== Lysine-pathway metabolites in liver of Aldh7a1 knockout mice after a single N-methyl-arginine injection ==

Aldh7a1 encodes antiquitin, the dehydrogenase that oxidizes alpha-aminoadipic semialdehyde in lysine breakdown. Mice lacking it accumulate piperideine-6-carboxylate (P6C) and model pyridoxine-dependent epilepsy. N-methyl-arginine is a methylated arginine that enters cells through the same cationic amino acid transporters as lysine, and it was given by intraperitoneal injection to test whether it could reduce lysine uptake and breakdown in tissues. Livers were taken 7 hours later from mice of both sexes on a standard diet, and a small targeted panel of lysine-pathway metabolites plus the drug was measured.

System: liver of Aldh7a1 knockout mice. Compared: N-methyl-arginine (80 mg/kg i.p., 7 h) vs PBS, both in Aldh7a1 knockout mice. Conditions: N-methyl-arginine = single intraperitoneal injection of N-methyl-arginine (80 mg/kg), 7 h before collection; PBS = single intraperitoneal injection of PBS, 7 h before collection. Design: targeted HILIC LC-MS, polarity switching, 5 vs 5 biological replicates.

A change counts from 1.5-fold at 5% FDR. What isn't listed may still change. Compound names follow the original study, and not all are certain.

Of 5 compounds compared, 2 were higher and none lower in “N-methyl-arginine” than in “PBS”.

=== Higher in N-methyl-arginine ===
N-Methylarginine: 2.5-fold
Saccharopine: 2.3-fold

N-methyl-arginine is higher in treated livers, which fits uptake of the injected compound, although the molecule also occurs naturally. Saccharopine, the first intermediate of lysine degradation, is also higher rather than lower, so there is no sign here that lysine catabolism is suppressed. The groups mixed male and female mice.